**BT_2135, Putative lipoprotein, Bacteroides thetaiotaomicron [Q8A5V1]**

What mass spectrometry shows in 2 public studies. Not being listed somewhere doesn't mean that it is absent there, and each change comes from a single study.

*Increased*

- egg-white protein vs glucose as sole carbon source — Bacteroides thetaiotaomicron VPI-5482 cultures in minimal medium — 3.2x (n=3)
- egg-white protein vs yeast protein as sole carbon source — Bacteroides thetaiotaomicron VPI-5482 cultures in minimal medium — 3.6x (n=4)
- glucose-6-phosphate dehydrogenase (BT1221) deletion vs wild type — outer membrane vesicles from cultures of Bacteroides thetaiotaomicron VPI-5482 — quantified only in G6PDH deletion (n=5)